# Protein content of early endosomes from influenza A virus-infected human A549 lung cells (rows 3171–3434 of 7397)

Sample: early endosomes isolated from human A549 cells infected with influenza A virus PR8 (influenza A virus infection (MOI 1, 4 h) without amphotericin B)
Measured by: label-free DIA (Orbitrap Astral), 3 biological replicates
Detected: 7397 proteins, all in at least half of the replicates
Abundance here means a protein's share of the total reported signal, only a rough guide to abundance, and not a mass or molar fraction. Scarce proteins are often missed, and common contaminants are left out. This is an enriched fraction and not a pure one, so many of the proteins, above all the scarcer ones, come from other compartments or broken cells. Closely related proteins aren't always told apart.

| gene | accession | protein | amount (ppm) | annotated in |
| --- | --- | --- | --- | --- |
| SLTM | Q9NWH9 | SAFB-like transcription modulator | 29 | nucleus |
| TAOK3 | Q9H2K8 | Serine/threonine-protein kinase TAO3 | 29 | cytoplasm and cell membrane |
| UBAP2L | Q14157 | Ubiquitin-associated protein 2-like | 29 | nucleus and chromosome |
| GSDMA | Q96QA5 | Gasdermin-A | 29 | cytoplasm and perinuclear region |
| RINT1 | Q6NUQ1 | RAD50-interacting protein 1 | 29 | cytoplasm and endoplasmic reticulum |
| HP1BP3 | Q5SSJ5 | Heterochromatin protein 1-binding protein 3 | 29 | nucleus and chromosome |
| BOD1L1 | Q8NFC6 | Biorientation of chromosomes in cell division protein 1-like 1 | 29 | chromosome |
| PDE3B | Q13370 | cGMP-inhibited 3',5'-cyclic phosphodiesterase 3B | 29 | membrane |
| PABPN1 | Q86U42 | Polyadenylate-binding protein 2 | 29 | nucleus and cytoplasm |
| SNAP47 | Q5SQN1 | Synaptosomal-associated protein 47 | 29 | endomembrane system and cytoplasm |
| SERPINB5 | P36952 | Serpin B5 | 29 | secreted and extracellular space |
| MCM6 | Q14566 | DNA replication licensing factor MCM6 | 29 | nucleus and chromosome |
| CHMP7 | Q8WUX9 | Charged multivesicular body protein 7 | 29 | cytoplasm and nucleus |
| SEMA3A | Q14563 | Semaphorin-3A | 29 | secreted |
| TMEM115 | Q12893 | Transmembrane protein 115 | 29 | Golgi |
| RECK | O95980 | Reversion-inducing cysteine-rich protein with Kazal motifs | 29 | cell membrane |
| NAA50 | Q9GZZ1 | N-alpha-acetyltransferase 50 | 29 | cytoplasm and nucleus |
| DUT | P33316 | Deoxyuridine 5'-triphosphate nucleotidohydrolase, mitochondrial | 29 | nucleus and mitochondrion |
| CDK17 | Q00537 | Cyclin-dependent kinase 17 | 29 |  |
| SEZ6L2 | Q6UXD5 | Seizure 6-like protein 2 | 29 | cell membrane and endoplasmic reticulum |
| FRMD3 | A2A2Y4 | FERM domain-containing protein 3 | 29 | membrane |
| USE1 | Q9NZ43 | Vesicle transport protein USE1 | 29 | endoplasmic reticulum |
| KPNA3 | O00505 | Importin subunit alpha-4 | 29 | cytoplasm and nucleus |
| DENND11 | A4D1U4 | DENN domain-containing protein 11 | 29 |  |
| SPPL3 | Q8TCT6 | Signal peptide peptidase-like 3 | 29 | endoplasmic reticulum and Golgi |
| SRCIN1 | Q9C0H9 | SRC kinase signaling inhibitor 1 | 29 | cytoplasm and cytoskeleton |
| HRH1 | P35367 | Histamine H1 receptor | 29 | cell membrane |
| SH3BGRL3 | Q9H299 | SH3 domain-binding glutamic acid-rich-like protein 3 | 29 | cytoplasm and cytosol |
| PIR | O00625 | Pirin | 29 | nucleus and cytoplasm |
| NOTCH3 | Q9UM47 | Neurogenic locus notch homolog protein 3 | 29 | cell membrane and nucleus |
| COL6A3 | P12111 | Collagen alpha-3(VI) chain | 29 | secreted and extracellular space |
| CTU1 | Q7Z7A3 | Cytoplasmic tRNA 2-thiolation protein 1 | 29 | cytoplasm |
| BTF3 | P20290 | Transcription factor BTF3 | 29 | cytoplasm and nucleus |
| EEFSEC | P57772 | Selenocysteine-specific elongation factor | 29 | cytoplasm and nucleus |
| DNAH5 | Q8TE73 | Dynein axonemal heavy chain 5 | 29 | cytoplasm and cytoskeleton |
| A2ML1 | A8K2U0 | Alpha-2-macroglobulin-like protein 1 | 29 | secreted |
| LLGL1 | Q15334 | Lethal(2) giant larvae protein homolog 1 | 29 | early endosome membrane and Golgi |
| ALOXE3 | Q9BYJ1 | Hydroperoxide isomerase ALOXE3 | 29 | cytoplasm |
| THYN1 | Q9P016 | Thymocyte nuclear protein 1 | 29 | nucleus |
| WDR5 | P61964 | WD repeat-containing protein 5 | 29 | nucleus |
| PSEN2 | P49810 | Presenilin-2 | 29 | endoplasmic reticulum and Golgi |
| IMP3 | Q9NV31 | U3 small nucleolar ribonucleoprotein protein IMP3 | 29 | nucleus and nucleolus |
| TIMP2 | P16035 | Metalloproteinase inhibitor 2 | 29 | secreted |
| DNM2 | P50570 | Dynamin-2 | 29 | cytoplasm and cytoskeleton |
| CLDND1 | Q9NY35 | Claudin domain-containing protein 1 | 29 | cell junction and tight junction |
| DCXR | Q7Z4W1 | L-xylulose reductase | 29 | membrane |
| GPKOW | Q92917 | G-patch domain and KOW motifs-containing protein | 28 | nucleus |
| CTDSP2 | O14595 | Carboxy-terminal domain RNA polymerase II polypeptide A small phosphatase 2 | 28 | nucleus |
| KPNA1 | P52294 | Importin subunit alpha-5 | 28 | cytoplasm and nucleus |
| GET1 | O00258 | Guided entry of tail-anchored proteins factor 1 | 28 | endoplasmic reticulum |
| PORCN | Q9H237 | Protein-serine O-palmitoleoyltransferase porcupine | 28 | endoplasmic reticulum |
| TYSND1 | Q2T9J0 | Peroxisomal leader peptide-processing protease | 28 | peroxisome |
| VKORC1 | Q9BQB6 | Vitamin K epoxide reductase complex subunit 1 | 28 | endoplasmic reticulum |
| KDSR | Q06136 | 3-ketodihydrosphingosine reductase | 28 | endoplasmic reticulum |
| CNOT2 | Q9NZN8 | CCR4-NOT transcription complex subunit 2 | 28 | cytoplasm and nucleus |
| RRM2B | Q7LG56 | Ribonucleoside-diphosphate reductase subunit M2 B | 28 | cytoplasm and nucleus |
| SLC19A3 | Q9BZV2 | Thiamine transporter 2 | 28 | membrane |
| LUC7L2 | Q9Y383 | Putative RNA-binding protein Luc7-like 2 | 28 | nucleus and nucleoplasm |
| H1-0 | P07305 | Histone H1.0 | 28 | nucleus and chromosome |
| PAAT | Q9H8K7 | ATPase PAAT | 28 | cytoplasm and mitochondrion |
| CABLES2 | Q9BTV7 | CDK5 and ABL1 enzyme substrate 2 | 28 |  |
| BZW2 | Q9Y6E2 | eIF5-mimic protein 1 | 28 | cytoplasm |
| FXR2 | P51116 | RNA-binding protein FXR2 | 28 | cytoplasm and cytoplasmic ribonucleoprotein granule |
| PRC1 | O43663 | Protein regulator of cytokinesis 1 | 28 | nucleus and cytoplasm |
| PEX13 | Q92968 | Peroxisomal membrane protein PEX13 | 28 | peroxisome |
| PECR | Q9BY49 | Peroxisomal trans-2-enoyl-CoA reductase | 28 | peroxisome |
| ERI1 | Q8IV48 | 3'-5' exoribonuclease 1 | 28 | cytoplasm and nucleus |
| EGLN1 | Q9GZT9 | Egl nine homolog 1 | 28 | cytoplasm and nucleus |
| POLD4 | Q9HCU8 | DNA polymerase delta subunit 4 | 28 | nucleus |
| CLPB | Q9H078 | Mitochondrial disaggregase | 28 | mitochondrion |
| TYK2 | P29597 | Non-receptor tyrosine-protein kinase TYK2 | 28 |  |
| DIS3 | Q9Y2L1 | Exosome complex exonuclease RRP44 | 28 | cytoplasm and nucleus |
| IL1RAP | Q9NPH3 | Interleukin-1 receptor accessory protein | 28 | cell membrane and secreted |
| CPE | P16870 | Carboxypeptidase E | 28 | cytoplasmic vesicle and secretory vesicle |
| EDC4 | Q6P2E9 | Enhancer of mRNA-decapping protein 4 | 28 | cytoplasm and p-body |
| DDAH2 | O95865 | Putative hydrolase DDAH2 | 28 | cytoplasm and mitochondrion |
| ASCC3 | Q8N3C0 | Activating signal cointegrator 1 complex subunit 3 | 28 | nucleus and cytoplasm |
| SLC25A12 | O75746 | Electrogenic aspartate/glutamate antiporter SLC25A12, mitochondrial | 28 | mitochondrion |
| ARMC10 | Q8N2F6 | Armadillo repeat-containing protein 10 | 28 | endoplasmic reticulum and mitochondrion |
| PBK | Q96KB5 | Lymphokine-activated killer T-cell-originated protein kinase | 28 |  |
| MARVELD2 | Q8N4S9 | MARVEL domain-containing protein 2 | 28 | cell membrane and cell junction |
| PQBP1 | O60828 | Polyglutamine-binding protein 1 | 28 | nucleus and cytoplasmic granule |
| ACADM | P11310 | Medium-chain specific acyl-CoA dehydrogenase, mitochondrial | 28 | mitochondrion |
| TLN2 | Q9Y4G6 | Talin-2 | 28 | cytoplasm and cell junction |
| UBE2O | Q9C0C9 | (E3-independent) E2 ubiquitin-conjugating enzyme | 28 | cytoplasm and nucleus |
| TOGARAM2 | Q6ZUX3 | TOG array regulator of axonemal microtubules protein 2 | 28 |  |
| FKBP7 | Q9Y680 | Peptidyl-prolyl cis-trans isomerase FKBP7 | 28 | endoplasmic reticulum |
| TNFRSF21 | O75509 | Tumor necrosis factor receptor superfamily member 21 | 28 | cell membrane |
| CA1 | P00915 | Carbonic anhydrase 1 | 28 | cytoplasm |
| TTC19 | Q6DKK2 | Tetratricopeptide repeat protein 19, mitochondrial | 28 | mitochondrion |
| BLTP2 | Q14667 | Bridge-like lipid transfer protein family member 2 | 28 | cell membrane and endoplasmic reticulum |
| ABHD17A | Q96GS6 | Alpha/beta hydrolase domain-containing protein 17A | 28 | cell membrane and endosome membrane |
| PIGG | Q5H8A4 | GPI ethanolamine phosphate transferase 2, catalytic subunit | 28 | endoplasmic reticulum |
| GMPR2 | Q9P2T1 | GMP reductase 2 | 28 |  |
| NCR3LG1 | Q68D85 | Natural cytotoxicity triggering receptor 3 ligand 1 | 28 | cell membrane |
| ALDH1B1 | P30837 | Aldehyde dehydrogenase X, mitochondrial | 28 | mitochondrion |
| MAPK9 | P45984 | Mitogen-activated protein kinase 9 | 28 | cytoplasm and nucleus |
| DDAH1 | O94760 | N(G),N(G)-dimethylarginine dimethylaminohydrolase 1 | 28 |  |
| SRI | P30626 | Sorcin | 28 | cytoplasm and sarcoplasmic reticulum membrane |
| NID1 | P14543 | Nidogen-1 | 28 | secreted and extracellular space |
| VPS13A | Q96RL7 | Intermembrane lipid transfer protein VPS13A | 28 | mitochondrion and endoplasmic reticulum |
| BROX | Q5VW32 | BRO1 domain-containing protein BROX | 28 | nucleus |
| CLMP | Q9H6B4 | CXADR-like membrane protein | 28 | cell junction and tight junction |
| NUMA1 | Q14980 | Nuclear mitotic apparatus protein 1 | 28 | nucleus and nucleoplasm |
| AK1 | P00568 | Adenylate kinase isoenzyme 1 | 28 | cytoplasm |
| MCM7 | P33993 | DNA replication licensing factor MCM7 | 28 | nucleus and chromosome |
| FRAS1 | Q86XX4 | Extracellular matrix organizing protein FRAS1 | 28 | cell membrane |
| UFSP2 | Q9NUQ7 | Ufm1-specific protease 2 | 28 | endoplasmic reticulum and cytoplasm |
| ACAD11 | Q709F0 | Acyl-CoA dehydrogenase family member 11 | 27 | peroxisome and mitochondrion |
| FRG1 | Q14331 | Protein FRG1 | 27 | nucleus and cajal body |
| KIF11 | P52732 | Kinesin-like protein KIF11 | 27 | cytoplasm and cytoskeleton |
| PSMG1 | O95456 | Proteasome assembly chaperone 1 | 27 | cytoplasm and endoplasmic reticulum |
| MYEF2 | Q9P2K5 | Myelin expression factor 2 | 27 | nucleus |
| CNDP2 | Q96KP4 | Cytosolic non-specific dipeptidase | 27 | cytoplasm |
| PHLDA2 | Q53GA4 | Pleckstrin homology-like domain family A member 2 | 27 | cytoplasm and membrane |
| FUT10 | Q6P4F1 | GDP-fucose protein O-fucosyltransferase 3 | 27 | endoplasmic reticulum and Golgi |
| DKK1/DKK2 | O94907 | Dickkopf-related protein 1 | 27 | secreted |
| PARD6B | Q9BYG5 | Partitioning defective 6 homolog beta | 27 | cytoplasm and cell membrane |
| NID2 | Q14112 | Nidogen-2 | 27 | secreted and extracellular space |
| EXOSC1 | Q9Y3B2 | Exosome complex component CSL4 | 27 | nucleus and nucleolus |
| SLC25A17 | O43808 | Peroxisomal membrane protein PMP34 | 27 | cytoplasm and peroxisome |
| SRSF2 | Q01130 | Serine/arginine-rich splicing factor 2 | 27 | nucleus and nucleoplasm |
| EXOSC6 | Q5RKV6 | Exosome complex component MTR3 | 27 | cytoplasm and nucleus |
| RNF170 | Q96K19 | E3 ubiquitin-protein ligase RNF170 | 27 | endoplasmic reticulum |
| NDUFV1 | P49821 | NADH dehydrogenase [ubiquinone] flavoprotein 1, mitochondrial | 27 | mitochondrion |
| SHTN1 | A0MZ66 | Shootin-1 | 27 | perikaryon and cell projection |
| MICB | Q29980 | MHC class I polypeptide-related sequence B | 27 | cell membrane |
| PEAK1 | Q9H792 | Inactive tyrosine-protein kinase PEAK1 | 27 | cytoplasm and cytoskeleton |
| CD2AP | Q9Y5K6 | CD2-associated protein | 27 | cytoplasm and cytoskeleton |
| ITPK1 | Q13572 | Inositol-tetrakisphosphate 1-kinase | 27 |  |
| COASY | Q13057 | Bifunctional coenzyme A synthase | 27 | cytoplasm and mitochondrion |
| STOML1 | Q9UBI4 | Stomatin-like protein 1 | 27 | membrane and late endosome membrane |
| NDUFS3 | O75489 | NADH dehydrogenase [ubiquinone] iron-sulfur protein 3, mitochondrial | 27 | mitochondrion |
| NDFIP2 | Q9NV92 | NEDD4 family-interacting protein 2 | 27 | endosome membrane and Golgi |
| CCDC9 | Q9Y3X0 | Coiled-coil domain-containing protein 9 | 27 |  |
| ANKHD1 | Q8IWZ3 | Ankyrin repeat and KH domain-containing protein 1 | 27 | cytoplasm |
| DDB2 | Q92466 | DNA damage-binding protein 2 | 27 | nucleus and chromosome |
| PCNP | Q8WW12 | PEST proteolytic signal-containing nuclear protein | 27 | nucleus |
| THUMPD3 | Q9BV44 | tRNA (guanine(6)-N(2))-methyltransferase THUMP3 | 27 | cytoplasm |
| UFC1 | Q9Y3C8 | Ubiquitin-fold modifier-conjugating enzyme 1 | 27 |  |
| HARS2 | P49590 | Histidine--tRNA ligase, mitochondrial | 27 | mitochondrion |
| CUL4B | Q13620 | Cullin-4B | 27 | cytoplasm and nucleus |
| CGN | Q9P2M7 | Cingulin | 27 | cell junction and tight junction |
| DDX24 | Q9GZR7 | ATP-dependent RNA helicase DDX24 | 27 | cytoplasm and nucleus |
| RABEP2 | Q9H5N1 | Rab GTPase-binding effector protein 2 | 27 | cytoplasm and early endosome |
| PES1 | O00541 | Pescadillo homolog | 27 | nucleus and nucleolus |
| INTS1 | Q8N201 | Integrator complex subunit 1 | 27 | nucleus |
| TNS2 | Q63HR2 | Tensin-2 | 27 | cell junction and focal adhesion |
| HDGFL2 | Q7Z4V5 | Hepatoma-derived growth factor-related protein 2 | 27 | nucleus and cytoplasm |
| FKTN | O75072 | Ribitol-5-phosphate transferase FKTN | 27 | Golgi and cytoplasm |
| AP3D1 | O14617 | AP-3 complex subunit delta-1 | 27 | cytoplasm and Golgi |
| STX17 | P56962 | Syntaxin-17 | 27 | endoplasmic reticulum and smooth endoplasmic reticulum membrane |
| ALG3 | Q92685 | Dol-P-Man:Man(5)GlcNAc(2)-PP-Dol alpha-1,3-mannosyltransferase | 27 | endoplasmic reticulum |
| ECT2 | Q9H8V3 | Protein ECT2 | 27 | nucleus and cytoplasm |
| HSPA1L | P34931 | Heat shock 70 kDa protein 1-like | 27 |  |
| CBARP | Q8N350 | Voltage-dependent calcium channel beta subunit-associated regulatory protein | 27 | cytoplasmic vesicle and secretory vesicle |
| UEVLD | Q8IX04 | Ubiquitin-conjugating enzyme E2 variant 3 | 27 |  |
| KIF2A | O00139 | Kinesin-like protein KIF2A | 27 | cytoplasm and cytoskeleton |
| ORMDL2 | Q53FV1 | ORM1-like protein 2 | 27 | endoplasmic reticulum |
| ATG16L1 | Q676U5 | Autophagy-related protein 16-1 | 27 | cytoplasm and preautophagosomal structure membrane |
| RABL6 | Q3YEC7 | Rab-like protein 6 | 26 | cytoplasm and nucleus |
| PLEKHM2 | Q8IWE5 | Pleckstrin homology domain-containing family M member 2 | 26 | cytoplasm and lysosome |
| PON3 | Q15166 | Serum paraoxonase/lactonase 3 | 26 | secreted and extracellular space |
| TNKS | O95271 | Poly [ADP-ribose] polymerase tankyrase-1 | 26 | cytoplasm and Golgi |
| B4GALT3 | O60512 | Beta-1,4-galactosyltransferase 3 | 26 | Golgi |
| LRRK1 | Q38SD2 | Leucine-rich repeat serine/threonine-protein kinase 1 | 26 | cytoplasm and cell membrane |
| BCL2L13 | Q9BXK5 | Bcl-2-like protein 13 | 26 | mitochondrion and nucleus |
| IFNAR1 | P17181 | Interferon alpha/beta receptor 1 | 26 | cell membrane and late endosome |
| TRIP12 | Q14669 | E3 ubiquitin-protein ligase TRIP12 | 26 | nucleus and nucleoplasm |
| CELSR3 | Q9NYQ7 | Cadherin EGF LAG seven-pass G-type receptor 3 | 26 | cell membrane |
| NIPA1 | Q7RTP0 | Magnesium transporter NIPA1 | 26 | cell membrane and early endosome |
| CISD1 | Q9NZ45 | CDGSH iron-sulfur domain-containing protein 1 | 26 | mitochondrion |
| LMCD1 | Q9NZU5 | LIM and cysteine-rich domains protein 1 | 26 | cytoplasm and nucleus |
| MYH8 | P13535 | Myosin-8 | 26 | cytoplasm and myofibril |
| IPO9 | Q96P70 | Importin-9 | 26 | cytoplasm and nucleus |
| NMD3 | Q96D46 | 60S ribosomal export protein NMD3 | 26 | cytoplasm and nucleus |
| SPAG1 | Q07617 | Sperm-associated antigen 1 | 26 | cytoplasm and dynein axonemal particle |
| SFXN1 | Q9H9B4 | Sideroflexin-1 | 26 | mitochondrion |
| GALK1 | P51570 | Galactokinase | 26 |  |
| FRYL | O94915 | Protein furry homolog-like | 26 |  |
| MAP1S | Q66K74 | Microtubule-associated protein 1S | 26 | nucleus and cytoplasm |
| ALDOC | P09972 | Fructose-bisphosphate aldolase C | 26 |  |
| FLYWCH2 | Q96CP2 | FLYWCH family member 2 | 26 |  |
| ISYNA1 | Q9NPH2 | Inositol-3-phosphate synthase 1 | 26 | cytoplasm |
| MAP1LC3A | Q9H492 | Microtubule-associated protein 1 light chain 3 alpha | 26 | cytoplasmic vesicle and autophagosome membrane |
| PRICKLE3 | O43900 | Prickle planar cell polarity protein 3 | 26 | cytoplasm and cell membrane |
| WWP1 | Q9H0M0 | NEDD4-like E3 ubiquitin-protein ligase WWP1 | 26 | cytoplasm and cell membrane |
| FOSL2 | P15408 | Fos-related antigen 2 | 26 | nucleus |
| PCDHGB1 | Q9Y5G3 | Protocadherin gamma-B1 | 26 | cell membrane |
| PSPC1 | Q8WXF1 | Paraspeckle component 1 | 26 | nucleus and nucleolus |
| PMM2 | O15305 | Phosphomannomutase 2 | 26 | cytoplasm |
| USP39 | Q53GS9 | Ubiquitin carboxyl-terminal hydrolase 39 | 26 | nucleus |
| TCF25 | Q9BQ70 | Ribosome quality control complex subunit TCF25 | 26 | nucleus and cytoplasm |
| PDHA1 | P08559 | Pyruvate dehydrogenase E1 component subunit alpha, somatic form, mitochondrial | 26 | mitochondrion |
| CD2BP2 | O95400 | CD2 antigen cytoplasmic tail-binding protein 2 | 26 | cytoplasm and nucleus |
| PHACTR2 | O75167 | Phosphatase and actin regulator 2 | 26 | membrane |
| PAFAH1B2 | P68402 | Platelet-activating factor acetylhydrolase IB subunit alpha2 | 26 | cytoplasm |
| LRP4 | O75096 | Low-density lipoprotein receptor-related protein 4 | 26 | cell membrane |
| HEBP2 | Q9Y5Z4 | Heme-binding protein 2 | 26 | cytoplasm and mitochondrion |
| VAC14 | Q08AM6 | Protein VAC14 homolog | 26 | endosome membrane and microsome membrane |
| IVNS1ABP | Q9Y6Y0 | Influenza virus NS1A-binding protein | 26 | cytoplasm and cytoskeleton |
| BID | P55957 | BH3-interacting domain death agonist | 26 | cytoplasm and mitochondrion |
| DES | P17661 | Desmin | 26 | cytoplasm and myofibril |
| GNA12 | Q03113 | Guanine nucleotide-binding protein subunit alpha-12 | 26 | cell membrane and lateral cell membrane |
| GIT1 | Q9Y2X7 | ARF GTPase-activating protein GIT1 | 26 | cytoplasm and synapse |
| COPS2 | P61201 | COP9 signalosome complex subunit 2 | 26 | cytoplasm and nucleus |
| PHKB | Q93100 | Phosphorylase b kinase regulatory subunit beta | 26 | cell membrane |
| MDN1 | Q9NU22 | Midasin | 26 | nucleus and nucleolus |
| RAD50 | Q92878 | DNA repair protein RAD50 | 26 | nucleus and chromosome |
| GMPPB | Q9Y5P6 | Mannose-1-phosphate guanylyltransferase catalytic subunit beta | 26 | cytoplasm |
| TOR2A | Q5JU69 | Torsin-2A | 26 | endoplasmic reticulum |
| PLSCR4 | Q9NRQ2 | Phospholipid scramblase 4 | 26 | cell membrane and nucleus |
| PIH1D1 | Q9NWS0 | PIH1 domain-containing protein 1 | 26 | nucleus |
| CTR9 | Q6PD62 | RNA polymerase-associated protein CTR9 homolog | 26 | nucleus |
| FLVCR2 | Q9UPI3 | Choline/ethanolamine transporter FLVCR2 | 26 | cell membrane and mitochondrion |
| SART3 | Q15020 | Spliceosome associated factor 3, U4/U6 recycling protein | 26 | nucleus and nucleoplasm |
| PTGES2 | Q9H7Z7 | Prostaglandin E synthase 2 | 26 | Golgi and cytoplasm |
| PAAF1 | Q9BRP4 | Proteasomal ATPase-associated factor 1 | 26 |  |
| PCDHA4 | Q9UN74 | Protocadherin alpha-4 | 26 | cell membrane |
| CIP2A | Q8TCG1 | Protein CIP2A | 26 | cytoplasm and chromosome |
| MINK1 | Q8N4C8 | Misshapen-like kinase 1 | 26 | cytoplasm and postsynaptic density |
| RAB11B | Q15907 | Ras-related protein Rab-11B | 26 | recycling endosome membrane and cytoplasmic vesicle |
| SULT1A3/SULT1A4 | P0DMM9 | Sulfotransferase 1A3 | 26 | cytoplasm |
| GEMIN4 | P57678 | Gem-associated protein 4 | 26 | cytoplasm and nucleus |
| MIB1 | Q86YT6 | E3 ubiquitin-protein ligase MIB1 | 26 | cytoplasm and cytoskeleton |
| MANEA | Q5SRI9 | Glycoprotein endo-alpha-1,2-mannosidase | 26 | Golgi |
| PEX3 | P56589 | Peroxisomal biogenesis factor 3 | 25 | peroxisome |
| RAPGEF6 | Q8TEU7 | Rap guanine nucleotide exchange factor 6 | 25 | cytoplasm and cell membrane |
| NRM | Q8IXM6 | Nurim | 25 | nucleus |
| UGGT2 | Q9NYU1 | UDP-glucose:glycoprotein glucosyltransferase 2 | 25 | endoplasmic reticulum |
| AASDHPPT | Q9NRN7 | L-aminoadipate-semialdehyde dehydrogenase-phosphopantetheinyl transferase | 25 | cytoplasm and cytosol |
| IL10RB | Q08334 | Interleukin-10 receptor subunit beta | 25 | membrane |
| NINJ1 | Q92982 | Ninjurin-1 | 25 | cell membrane and synaptic cell membrane |
| DRG2 | P55039 | Developmentally-regulated GTP-binding protein 2 | 25 | nucleus and cytoplasm |
| SLC25A1 | P53007 | Tricarboxylate transport protein, mitochondrial | 25 | mitochondrion |
| ABHD13 | Q7L211 | Protein ABHD13 | 25 | membrane |
| PPP1R12B | O60237 | Protein phosphatase 1 regulatory subunit 12B | 25 | cytoplasm and cytoskeleton |
| SMAP1 | Q8IYB5 | Stromal membrane-associated protein 1 | 25 | cell membrane |
| OPA1 | O60313 | Dynamin-like GTPase OPA1, mitochondrial | 25 | mitochondrion |
| NAE1 | Q13564 | NEDD8-activating enzyme E1 regulatory subunit | 25 | cell membrane |
| MBOAT2 | Q6ZWT7 | Membrane-bound glycerophospholipid O-acyltransferase 2 | 25 | endoplasmic reticulum |
| H2BC11/H2BC17/H2BC3/… | P06899 | Histone H2B type 1-J | 25 | nucleus and chromosome |
| TRAPPC11 | Q7Z392 | Trafficking protein particle complex subunit 11 | 25 | Golgi |
| NCOR2 | Q9Y618 | Nuclear receptor corepressor 2 | 25 | nucleus |
| NOL10 | Q9BSC4 | Nucleolar protein 10 | 25 | nucleus and nucleolus |
| ARHGEF17 | Q96PE2 | Rho guanine nucleotide exchange factor 17 | 25 |  |
| NECAP1 | Q8NC96 | Adaptin ear-binding coat-associated protein 1 | 25 | cytoplasmic vesicle and clathrin-coated vesicle membrane |
| GFPT2 | O94808 | Glutamine--fructose-6-phosphate aminotransferase [isomerizing] 2 | 25 |  |
| GPR108 | Q9NPR9 | Protein GPR108 | 25 | Golgi |
| RBCK1 | Q9BYM8 | RanBP-type and C3HC4-type zinc finger-containing protein 1 | 25 |  |
| RAB29 | O14966 | Ras-related protein Rab-7L1 | 25 | cell membrane and cytoplasm |
| PCDHB5 | Q9Y5E4 | Protocadherin beta-5 | 25 | cell membrane |
| HSPA14 | Q0VDF9 | Heat shock 70 kDa protein 14 | 25 | cytoplasm and cytosol |
| ST8SIA4 | Q92187 | CMP-N-acetylneuraminate-poly-alpha-2,8-sialyltransferase | 25 | Golgi and secreted |
| EIF2B4 | Q9UI10 | Translation initiation factor eIF2B subunit delta | 25 | cytoplasm and cytosol |
| B4GALNT1 | Q00973 | Beta-1,4 N-acetylgalactosaminyltransferase 1 | 25 | Golgi |
| ELP3 | Q9H9T3 | Elongator complex protein 3 | 25 | cytoplasm and nucleus |
| STAMBP | O95630 | STAM-binding protein | 25 | nucleus and membrane |
| LACTB2 | Q53H82 | Endoribonuclease LACTB2 | 25 | mitochondrion |
| MTCL1 | Q9Y4B5 | Microtubule cross-linking factor 1 | 25 | lateral cell membrane and apical cell membrane |
| VMP1 | Q96GC9 | Vacuole membrane protein 1 | 25 | endoplasmic reticulum and cell membrane |
| TRAPPC8 | Q9Y2L5 | Trafficking protein particle complex subunit 8 | 25 | Golgi |
| TATDN1 | Q6P1N9 | Deoxyribonuclease TATDN1 | 25 | nucleus |
| PIGO | Q8TEQ8 | GPI ethanolamine phosphate transferase 3, catalytic subunit | 25 | endoplasmic reticulum |